## Os02g0280500, Os02g0280500 protein in Oryza sativa

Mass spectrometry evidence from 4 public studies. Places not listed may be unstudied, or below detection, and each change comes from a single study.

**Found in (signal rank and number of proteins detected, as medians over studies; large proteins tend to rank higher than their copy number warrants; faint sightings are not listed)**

- seedling	no. 570 of 4200 (1 study)
- leaf	no. 640 of 3300 (2 studies, 330 to 960)
- leaf (Oryza sativa with Schizotetranychus oryzae)	no. 330 of 510 (1 study)
- shoot (Oryza sativa with Rhizoctonia solani)	no. 1500 of 4300 (1 study)
- shoot	no. 1500 of 4300 (1 study)